== Bone marrow-derived versus resident peritoneal macrophages in mice: lipids in positive-ion mode ==

This page compares lipids of mouse macrophages grown from bone marrow in culture with those of resident macrophages taken directly from the peritoneal cavity. Both were measured by reversed-phase liquid chromatography–mass spectrometry in positive-ion mode. The two populations differ in developmental origin and also in environment: one was grown in culture, the other came from the body.

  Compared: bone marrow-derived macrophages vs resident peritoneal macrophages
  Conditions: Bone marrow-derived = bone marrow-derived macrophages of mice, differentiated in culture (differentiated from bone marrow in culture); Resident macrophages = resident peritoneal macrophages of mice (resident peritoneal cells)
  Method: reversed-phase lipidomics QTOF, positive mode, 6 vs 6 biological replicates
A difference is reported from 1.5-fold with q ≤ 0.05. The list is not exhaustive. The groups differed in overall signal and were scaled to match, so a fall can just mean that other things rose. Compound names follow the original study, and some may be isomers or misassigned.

Of 105 compounds compared, 33 were higher and 27 lower in “Bone marrow-derived” than in “Resident macrophages”.

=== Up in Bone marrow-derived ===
  SM 40:1;O2: 5.7x, 6/6 agree
  Cer 40:1;O2: 5.5x, 6/6 agree
  PC 33:1: 5x, 6/6 agree
  Cer 42:1;O2: 3.9x, 6/6 agree
  PC 31:0: 3.9x, 6/6 agree
  PC 34:4: 3.8x, 6/6 agree
  SM 38:1;O2: 3.7x, 6/6 agree
  GlcCer 40:1;O2: 3.6x, 6/6 agree
  SM 32:1;O2: 3.1x, 6/6 agree
  SM 42:1;O2: 2.9x, 6/6 agree
  PC 35:1: 2.8x, 6/6 agree
  SM 41:2;O2: 2.8x, 6/6 agree
  PC P-38:3 or PC O-38:4: 2.8x, 6/6 agree
  SM 36:1;O2: 2.7x, 6/6 agree
  PC 30:0: 2.5x, 6/6 agree
  PC 33:0: 2.5x, 6/6 agree
  PC 36:5: 2.4x, 6/6 agree
  PC O-32:0: 2.4x, 6/6 agree
  GlcCer 42:1;O2: 2.2x, 6/6 agree
  LacCer 18:1;O2/16:0: 2.2x, 6/6 agree
  PC O-34:0: 2x, 6/6 agree
  PE O-40:6 or PE P-40:5: 2x, 6/6 agree
  Cer 18:1;O2/23:0: 1.9x, 5/5 agree
  PC 34:0: 1.9x, 6/6 agree
  PC P-40:3 or PC O-40:4: 1.8x, 6/6 agree
  PC P-42:5 or PC O-42:6: 1.8x, 6/6 agree
  TG 58:1: 1.8x, 6/6 agree
  PC P-40:4 or PC O-40:5: 1.7x, 6/6 agree
  SM 39:1;O2: 1.7x, 6/6 agree
  PC 38:4: 1.7x, 6/6 agree
  TG 60:2: 1.5x, 6/6 agree
  PE O-38:5: 1.5x, 6/6 agree

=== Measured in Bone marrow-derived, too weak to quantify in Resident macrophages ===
  CE 20:4: 6/6 replicates

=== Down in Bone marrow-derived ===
  TG 52:4: 9.8x, 6/6 agree
  LPC 18:0: 7.1x, 6/6 agree
  PC 38:3: 6.8x, 6/6 agree
  LPC 16:0: 6.4x, 6/6 agree
  TG 50:2: 6x, 6/6 agree
  PC 34:2: 5.9x, 6/6 agree
  PC 36:3: 5.3x, 6/6 agree
  TG 52:3: 4.2x, 6/6 agree
  PC 38:2: 4x, 6/6 agree
  TG 54:2: 3.4x, 6/6 agree
  TG 56:4: 3.3x, 3/3 agree
  TG 54:1: 3.2x, 6/6 agree
  TG 54:6: 3.1x, 6/6 agree
  TG 48:2: 3x, 3/3 agree
  Cholesterol: 2.9x, 6/6 agree
  SM 34:2;O2: 2.9x, 6/6 agree
  LPC 18:1: 2.9x, 6/6 agree
  PC O-34:2: 2.8x, 6/6 agree
  PC 36:2: 2.8x, 6/6 agree
  PC 40:6: 2.7x, 6/6 agree
  TG 50:1: 2.6x, 6/6 agree
  TG 48:1: 2.4x, 6/6 agree
  TG 54:4: 2.3x, 6/6 agree
  TG 56:2: 2.3x, 6/6 agree
  PC 38:6: 2.2x, 6/6 agree
  TG 46:0: 2.1x, 5/6 agree
  PC 36:4: 2x, 6/6 agree

In the cultured bone marrow-derived cells, sphingolipids carrying saturated long or very-long chains (SM, Cer and GlcCer 40:1 and 42:1) are higher. Lysophosphatidylcholines, linoleate-type PC species such as PC 34:2 and PC 36:3, many triglycerides and free cholesterol are lower. Differences in nutrient and lipid supply between culture medium and the peritoneal cavity likely account for part of this, alongside any intrinsic difference between the two macrophage types.